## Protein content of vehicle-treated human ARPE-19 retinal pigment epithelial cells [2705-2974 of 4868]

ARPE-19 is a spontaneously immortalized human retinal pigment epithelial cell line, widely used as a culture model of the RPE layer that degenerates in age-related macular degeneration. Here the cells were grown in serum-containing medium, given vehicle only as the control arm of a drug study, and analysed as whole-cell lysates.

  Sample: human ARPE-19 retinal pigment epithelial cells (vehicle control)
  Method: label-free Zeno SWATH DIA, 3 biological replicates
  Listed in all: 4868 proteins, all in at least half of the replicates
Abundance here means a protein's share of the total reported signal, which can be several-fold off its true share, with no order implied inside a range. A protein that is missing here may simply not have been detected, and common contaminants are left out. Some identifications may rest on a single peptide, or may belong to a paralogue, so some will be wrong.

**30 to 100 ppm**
AASDHPPT (L-aminoadipate-semialdehyde dehydrogenase-phosphopantetheinyl transferase) [Q9NRN7]; ACOT13 (Acyl-coenzyme A thioesterase 13) [Q9NPJ3]; APLP2 (Amyloid beta precursor like protein 2) [Q06481]; BCL2L1 (Bcl-2-like protein 1) [Q07817]; CAMK1 (Calcium/calmodulin-dependent protein kinase type 1) [Q14012]; COMMD1 (COMM domain-containing protein 1) [Q8N668]; DAPK2 (Death-associated protein kinase 2) [Q9UIK4]; DHX29 (ATP-dependent RNA helicase DHX29) [Q7Z478]; DNAJC10 (DnaJ homolog subfamily C member 10) [Q8IXB1]; EIF2B2 (Translation initiation factor eIF2B subunit beta) [P49770]; EIF2B4 (Translation initiation factor eIF2B subunit delta) [Q9UI10]; ELP1 (Elongator complex protein 1) [O95163]; EMC8 (ER membrane protein complex subunit 8) [O43402].
LANCL2 (LanC-like protein 2) [Q9NS86]; MAP7D1 (MAP7 domain-containing protein 1) [Q3KQU3]; MYO18A (Unconventional myosin-XVIIIa) [Q92614]; NCK1 (SH2/SH3 adapter protein NCK1) [P16333]; SLC12A2 (Solute carrier family 12 member 2) [P55011]; SLC27A4 (Long-chain fatty acid transport protein 4) [Q6P1M0]; TBL2 (Transducin beta-like protein 2) [Q9Y4P3]; UBR1 (E3 ubiquitin-protein ligase UBR1) [Q8IWV7]; WDR12 (Ribosome biogenesis protein WDR12) [Q9GZL7].

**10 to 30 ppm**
AAMDC (Mth938 domain-containing protein) [Q9H7C9]; AARSD1 (Alanyl-tRNA editing protein Aarsd1) [Q9BTE6]; ABHD10 (Palmitoyl-protein thioesterase ABHD10, mitochondrial) [Q9NUJ1]; AGK (Acylglycerol kinase, mitochondrial) [Q53H12]; AKR1C1 (Aldo-keto reductase family 1 member C1) [Q04828]; ALAD (Delta-aminolevulinic acid dehydratase) [P13716]; ALG8 (Dolichyl pyrophosphate Glc1Man9GlcNAc2 alpha-1,3-glucosyltransferase) [Q9BVK2]; APOOL (MICOS complex subunit MIC27) [Q6UXV4]; ARFGAP2 (ADP-ribosylation factor GTPase-activating protein 2) [Q8N6H7]; ARFGAP3 (ADP-ribosylation factor GTPase-activating protein 3) [Q9NP61]; ARFGEF1 (Brefeldin A-inhibited guanine nucleotide-exchange protein 1) [Q9Y6D6]; ARHGEF10 (Rho guanine nucleotide exchange factor 10) [O15013]; ARHGEF40 (Rho guanine nucleotide exchange factor 40) [Q8TER5]; ARHGEF7 (Rho guanine nucleotide exchange factor 7) [Q14155]; ARL15 (ADP-ribosylation factor-like protein 15) [Q9NXU5]; ARPIN (Arpin) [Q7Z6K5]; ARSB (Arylsulfatase B) [P15848]; ASAP2 (Arf-GAP with SH3 domain, ANK repeat and PH domain-containing protein 2) [O43150]; ASCC1 (Activating signal cointegrator 1 complex subunit 1) [Q8N9N2]; ATP13A1 (Endoplasmic reticulum transmembrane helix translocase) [Q9HD20]; AUP1 (Lipid droplet-regulating VLDL assembly factor AUP1) [Q9Y679]; BACC1 (BPTF-associated chromatin complex component 1) [Q8IXM2]; BANF1 (Barrier-to-autointegration factor) [O75531]; BCKDHB (2-oxoisovalerate dehydrogenase subunit beta, mitochondrial) [P21953]; BOD1L1 (Biorientation of chromosomes in cell division protein 1-like 1) [Q8NFC6]; BPNT2 (Golgi-resident adenosine 3',5'-bisphosphate 3'-phosphatase) [Q9NX62]; CACNA2D1 (Voltage-dependent calcium channel subunit alpha-2/delta-1) [P54289]; CAMK2G (Calcium/calmodulin-dependent protein kinase type II subunit gamma) [Q13555]; CD2BP2 (CD2 antigen cytoplasmic tail-binding protein 2) [O95400].
CDC16 (Cell division cycle protein 16 homolog) [Q13042]; CDC73 (Parafibromin) [Q6P1J9]; CDK4 (Cyclin-dependent kinase 4) [P11802]; CDK9 (Cyclin-dependent kinase 9) [P50750]; CEP170 (Centrosomal protein of 170 kDa) [Q5SW79]; CETN1 (Centrin-1) [Q12798]; CHID1 (Chitinase domain-containing protein 1) [Q9BWS9]; CLASP1 (CLIP-associating protein 1) [Q7Z460]; CLP1 (Polyribonucleotide 5'-hydroxyl-kinase Clp1) [Q92989]; COG3 (Conserved oligomeric Golgi complex subunit 3) [Q96JB2]; COL12A1 (Collagen alpha-1(XII) chain) [Q99715]; CWF19L1 (CWF19-like protein 1) [Q69YN2]; CYBC1 (Cytochrome b-245 chaperone 1) [Q9BQA9]; CYBRD1 (Plasma membrane ascorbate-dependent reductase CYBRD1) [Q53TN4]; DCTN5 (Dynactin subunit 5) [Q9BTE1]; DCUN1D1 (DCN1-like protein 1) [Q96GG9]; DDI2 (Protein DDI1 homolog 2) [Q5TDH0]; DDRGK1 (DDRGK domain-containing protein 1) [Q96HY6]; DDX24 (ATP-dependent RNA helicase DDX24) [Q9GZR7]; DENND10 (DENN domain-containing protein 10) [Q8TCE6]; DERA (Deoxyribose-phosphate aldolase) [Q9Y315]; DHFR (Dihydrofolate reductase) [P00374]; DHRS1 (Dehydrogenase/reductase SDR family member 1) [Q96LJ7]; DHX36 (ATP-dependent DNA/RNA helicase DHX36) [Q9H2U1]; DHX40 (Probable ATP-dependent RNA helicase DHX40) [Q8IX18]; DNAAF5 (Dynein axonemal assembly factor 5) [Q86Y56]; DNAJC5 (DnaJ homolog subfamily C member 5) [Q9H3Z4]; DPCD (Protein DPCD) [Q9BVM2]; DPYD (Dihydropyrimidine dehydrogenase [NADP(+)]) [Q12882].
ECE1 (Endothelin-converting enzyme 1) [P42892]; EGLN1 (Egl nine homolog 1) [Q9GZT9]; ELMOD2 (ELMO domain-containing protein 2) [Q8IZ81]; ELOVL5 (Very long chain fatty acid elongase 5) [Q9NYP7]; ELP3 (Elongator complex protein 3) [Q9H9T3]; EMC10 (ER membrane protein complex subunit 10) [Q5UCC4]; EMG1 (Ribosomal RNA small subunit methyltransferase NEP1) [Q92979]; EML2 (Echinoderm microtubule-associated protein-like 2) [O95834]; ENO3 (Beta-enolase) [P13929]; EPHB2 (Ephrin type-B receptor 2) [P29323]; ERAL1 (GTPase Era, mitochondrial) [O75616]; ERCC3 (General transcription and DNA repair factor IIH helicase/translocase subunit XPB) [P19447]; EXOSC2 (Exosome complex component RRP4) [Q13868]; EXOSC4 (Exosome complex component RRP41) [Q9NPD3]; FANCM (Fanconi anemia group M protein) [Q8IYD8]; FAT1 (Protocadherin Fat 1) [Q14517]; FHL1 (Four and a half LIM domains protein 1) [Q13642]; FKBP8 (Peptidyl-prolyl cis-trans isomerase FKBP8) [Q14318]; FNDC3A (Fibronectin type-III domain-containing protein 3A) [Q9Y2H6]; FRMD6 (FERM domain-containing protein 6) [Q96NE9]; FXN (Frataxin, mitochondrial) [Q16595]; GALNT10 (Polypeptide N-acetylgalactosaminyltransferase 10) [Q86SR1]; GATD1 (Glutamine amidotransferase-like class 1 domain-containing protein 1) [Q8NB37]; GET4 (Golgi to ER traffic protein 4 homolog) [Q7L5D6]; GIGYF2 (GRB10-interacting GYF protein 2) [Q6Y7W6]; GLA (Alpha-galactosidase A) [P06280]; GLTP (Glycolipid transfer protein) [Q9NZD2]; GOLGA2 (Golgin subfamily A member 2) [Q08379]; GPHN (Gephyrin) [Q9NQX3].
GSDMD (Gasdermin-D) [P57764]; GSTT2B (Glutathione S-transferase theta-2B) [P0CG30]; H1-5 (Histone H1.5) [P16401]; HAT1 (Histone acetyltransferase type B catalytic subunit) [O14929]; HDAC6 (Protein deacetylase HDAC6) [Q9UBN7]; HDGFL2 (Hepatoma-derived growth factor-related protein 2) [Q7Z4V5]; HDGFL3 (Hepatoma-derived growth factor-related protein 3) [Q9Y3E1]; HMBS (Porphobilinogen deaminase) [P08397]; HTT (Huntingtin) [P42858]; IBTK (Inhibitor of Bruton tyrosine kinase) [Q9P2D0]; IDH3G (Isocitrate dehydrogenase [NAD] subunit gamma, mitochondrial) [P51553]; IFT25 (Intraflagellar transport protein 25 homolog) [Q9Y547]; IK (Protein Red) [Q13123]; ILKAP (Integrin-linked kinase-associated serine/threonine phosphatase 2C) [Q9H0C8]; ILVBL (2-hydroxyacyl-CoA lyase 2) [A1L0T0]; IMPACT (Protein IMPACT) [Q9P2X3]; INPP1 (Inositol polyphosphate 1-phosphatase) [P49441]; IWS1 (Protein IWS1 homolog) [Q96ST2]; KDM1A (Lysine-specific histone demethylase 1A) [O60341]; KIAA1217 (Sickle tail protein homolog) [Q5T5P2]; LCLAT1 (Lysocardiolipin acyltransferase 1) [Q6UWP7]; LCMT1 (Leucine carboxyl methyltransferase 1) [Q9UIC8]; LGALS8 (Galectin-8) [O00214]; LMO7 (LIM domain only protein 7) [Q8WWI1]; LRRC57 (Leucine-rich repeat-containing protein 57) [Q8N9N7]; LXN (Latexin) [Q9BS40]; LZTFL1 (Leucine zipper transcription factor-like protein 1) [Q9NQ48]; MAPRE3 (Microtubule-associated protein RP/EB family member 3) [Q9UPY8]; MCMBP (Mini-chromosome maintenance complex-binding protein) [Q9BTE3].
MED18 (Mediator of RNA polymerase II transcription subunit 18) [Q9BUE0]; MFF (Mitochondrial fission factor) [Q9GZY8]; MIA2 (Melanoma inhibitory activity protein 2) [Q96PC5]; MMAB (Corrinoid adenosyltransferase MMAB) [Q96EY8]; MOSPD2 (Motile sperm domain-containing protein 2) [Q8NHP6]; MRPL13 (Large ribosomal subunit protein uL13m) [Q9BYD1]; MRPL15 (Large ribosomal subunit protein uL15m) [Q9P015]; MRPL21 (Large ribosomal subunit protein bL21m) [Q7Z2W9]; MRPL39 (Large ribosomal subunit protein mL39) [Q9NYK5]; MRPL41 (Large ribosomal subunit protein mL41) [Q8IXM3]; MRPL53 (Large ribosomal subunit protein mL53) [Q96EL3]; MRPL55 (Large ribosomal subunit protein mL55) [Q7Z7F7]; MRPL58 (Large ribosomal subunit protein mL62) [Q14197]; MRPS18A (Large ribosomal subunit protein mL66) [Q9NVS2]; MRPS2 (Small ribosomal subunit protein uS2m) [Q9Y399]; MRPS22 (Small ribosomal subunit protein mS22) [P82650]; MRPS28 (Small ribosomal subunit protein bS1m) [Q9Y2Q9]; MRPS31 (Small ribosomal subunit protein mS31) [Q92665]; MRPS7 (Small ribosomal subunit protein uS7m) [Q9Y2R9]; MT-ND1 (NADH-ubiquinone oxidoreductase chain 1) [P03886]; MTOR (Serine/threonine-protein kinase mTOR) [P42345]; NAPG (Gamma-soluble NSF attachment protein) [Q99747]; NCBP2 (Nuclear cap-binding protein subunit 2) [P52298]; NDUFV3 (NADH dehydrogenase [ubiquinone] flavoprotein 3, mitochondrial) [P56181]; NEDD4L (E3 ubiquitin-protein ligase NEDD4-like) [Q96PU5]; NEMF (Ribosome quality control complex subunit NEMF) [O60524]; NF1 (Neurofibromin) [P21359]; NFKB1 (Nuclear factor NF-kappa-B p105 subunit) [P19838]; NFKB2 (Nuclear factor NF-kappa-B p100 subunit) [Q00653].
NIP7 (60S ribosome subunit biogenesis protein NIP7 homolog) [Q9Y221]; NPC1L1 (NPC1-like intracellular cholesterol transporter 1) [Q9UHC9]; NPM3 (Nucleoplasmin-3) [O75607]; NUDCD3 (NudC domain-containing protein 3) [Q8IVD9]; NUDT4 (Diphosphoinositol polyphosphate phosphohydrolase 2) [Q9NZJ9]; NUDT9 (ADP-ribose pyrophosphatase, mitochondrial) [Q9BW91]; OPA3 (Optic atrophy 3 protein) [Q9H6K4]; ORMDL1 (ORM1-like protein 1) [Q9P0S3]; OSGEP (tRNA N6-adenosine threonylcarbamoyltransferase) [Q9NPF4]; PALM (Paralemmin-1) [O75781]; PATJ (InaD-like protein) [Q8NI35]; PBRM1 (Protein polybromo-1) [Q86U86]; PDLIM2 (PDZ and LIM domain protein 2) [Q96JY6]; PI4KB (Phosphatidylinositol 4-kinase beta) [Q9UBF8]; PIEZO1 (Piezo-type mechanosensitive ion channel component 1) [Q92508]; PIK3C3 (Phosphatidylinositol 3-kinase catalytic subunit type 3) [Q8NEB9]; PIN4 (Peptidyl-prolyl cis-trans isomerase NIMA-interacting 4) [Q9Y237]; PIP4K2B (Phosphatidylinositol 5-phosphate 4-kinase type-2 beta) [P78356]; PM20D2 (Xaa-Arg dipeptidase) [Q8IYS1]; PNPLA6 (Patatin-like phospholipase domain-containing protein 6) [Q8IY17]; POGLUT2 (Protein O-glucosyltransferase 2) [Q6UW63]; POLD2 (DNA polymerase delta subunit 2) [P49005]; POLR2H (DNA-directed RNA polymerases I, II, and III subunit RPABC3) [P52434]; PPFIBP1 (Liprin-beta-1) [Q86W92]; PPP2R5B (Serine/threonine-protein phosphatase 2A 56 kDa regulatory subunit beta isoform) [Q15173]; PRMT8 (Protein arginine N-methyltransferase 8) [Q9NR22]; PRPF4 (U4/U6 small nuclear ribonucleoprotein Prp4) [O43172]; PRTFDC1 (Phosphoribosyltransferase domain-containing protein 1) [Q9NRG1]; PSMD10 (26S proteasome non-ATPase regulatory subunit 10) [O75832].
PTER (N-acetyltaurine hydrolase) [Q96BW5]; PUM1 (Pumilio homolog 1) [Q14671]; PYCR1 (Pyrroline-5-carboxylate reductase 1, mitochondrial) [P32322]; RAB12 (Ras-related protein Rab-12) [Q6IQ22]; RAB29 (Ras-related protein Rab-7L1) [O14966]; RAVER1 (Ribonucleoprotein PTB-binding 1) [Q8IY67]; RBM28 (RNA-binding protein 28) [Q9NW13]; RBM42 (RNA-binding protein 42) [Q9BTD8]; RDH14 (Retinol dehydrogenase 14) [Q9HBH5]; RHOT2 (Mitochondrial Rho GTPase 2) [Q8IXI1]; RNASEH2A (Ribonuclease H2 subunit A) [O75792]; RNASEH2C (Ribonuclease H2 subunit C) [Q8TDP1]; ROCK1 (Rho-associated protein kinase 1) [Q13464]; RRAGD (Ras-related GTP-binding protein D) [Q9NQL2]; RRM2 (Ribonucleoside-diphosphate reductase subunit M2) [P31350]; RRP1B (Ribosomal RNA processing protein 1 homolog B) [Q14684]; RUFY1 (RUN and FYVE domain-containing protein 1) [Q96T51]; SAFB2 (Scaffold attachment factor B2) [Q14151]; SART1 (U4/U6.U5 tri-snRNP-associated protein 1) [O43290]; SCAF8 (SR-related and CTD-associated factor 8) [Q9UPN6]; SCAMP3 (Secretory carrier-associated membrane protein 3) [O14828]; SCO1 (Protein SCO1 homolog, mitochondrial) [O75880]; SCYL2 (SCY1-like protein 2) [Q6P3W7]; SDAD1 (Protein SDA1 homolog) [Q9NVU7]; SDSL (Serine dehydratase-like) [Q96GA7]; SH3KBP1 (SH3 domain-containing kinase-binding protein 1) [Q96B97]; SHC1 (SHC-transforming protein 1) [P29353]; SLC27A2 (Long-chain fatty acid transport protein 2) [O14975]; SLC30A1 (Proton-coupled zinc antiporter SLC30A1) [Q9Y6M5].
SLTM (SAFB-like transcription modulator) [Q9NWH9]; SMAD5 (Mothers against decapentaplegic homolog 5) [Q99717]; SMCHD1 (Structural maintenance of chromosomes flexible hinge domain-containing protein 1) [A6NHR9]; SNF8 (Vacuolar-sorting protein SNF8) [Q96H20]; SOAT1 (Sterol O-acyltransferase 1) [P35610]; SQSTM1 (Sequestosome-1) [Q13501]; SRA1 (Steroid receptor RNA activator 1) [Q9HD15]; SRGAP2B (SLIT-ROBO Rho GTPase-activating protein 2B) [P0DMP2]; STAG2 (Cohesin subunit SA-2) [Q8N3U4]; STAT6 (Signal transducer and activator of transcription 6) [P42226]; STK39 (STE20/SPS1-related proline-alanine-rich protein kinase) [Q9UEW8]; STOM (Stomatin) [P27105]; STX10 (Syntaxin-10) [O60499]; SUGP2 (SURP and G-patch domain-containing protein 2) [Q8IX01]; SUPT4H1 (Transcription elongation factor SPT4) [P63272]; TBC1D17 (TBC1 domain family member 17) [Q9HA65]; TBC1D9B (TBC1 domain family member 9B) [Q66K14]; TBCC (Tubulin-specific chaperone C) [Q15814]; TBCE (Tubulin-specific chaperone E) [Q15813]; TCERG1L (Transcription elongation regulator 1-like protein) [Q5VWI1]; TK1 (Thymidine kinase, cytosolic) [P04183]; TMBIM6 (Bax inhibitor 1) [P55061]; TMEM98 (Transmembrane protein 98) [Q9Y2Y6]; TMTC3 (Protein O-mannosyl-transferase TMTC3) [Q6ZXV5]; TNIK (TRAF2 and NCK-interacting protein kinase) [Q9UKE5]; TP53RK (EKC/KEOPS complex subunit TP53RK) [Q96S44]; TRIO (Triple functional domain protein) [O75962]; TRIP4 (Activating signal cointegrator 1) [Q15650]; TST (Thiosulfate sulfurtransferase) [Q16762].
TUFT1 (Tuftelin) [Q9NNX1]; UBE4B (Ubiquitin conjugation factor E4 B) [O95155]; UBL4A (Ubiquitin-like protein 4A) [P11441]; UNC119 (Protein unc-119 homolog A) [Q13432]; USP47 (Ubiquitin carboxyl-terminal hydrolase 47) [Q96K76]; USP8 (Ubiquitin carboxyl-terminal hydrolase 8) [P40818]; VMP1 (Vacuole membrane protein 1) [Q96GC9]; VPS45 (Vacuolar protein sorting-associated protein 45) [Q9NRW7]; VPS53 (Vacuolar protein sorting-associated protein 53 homolog) [Q5VIR6]; VRK1 (Serine/threonine-protein kinase VRK1) [Q99986]; WBP11 (WW domain-binding protein 11) [Q9Y2W2]; WDR44 (WD repeat-containing protein 44) [Q5JSH3]; XRCC4 (DNA repair protein XRCC4) [Q13426]; ZNF579 (Zinc finger protein 579) [Q8NAF0]; ZNF609 (Zinc finger protein 609) [O15014]; [ (RT-Cal protein ]).